macroh2a2 (Core histone macro-H2A), Xenopus tropicalis

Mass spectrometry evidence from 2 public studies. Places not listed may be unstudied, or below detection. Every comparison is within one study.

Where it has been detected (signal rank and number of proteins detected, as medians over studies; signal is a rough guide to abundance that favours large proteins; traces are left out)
  toe tip | #970 of 2300 (1 study)
  back skin | #980 of 2100 (1 study)
  toe tip with claw | #1300 of 2100 (1 study)

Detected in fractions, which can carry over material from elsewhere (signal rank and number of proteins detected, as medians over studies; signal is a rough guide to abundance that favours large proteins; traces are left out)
  skin, stratum corneum | #310 of 1200 (1 study)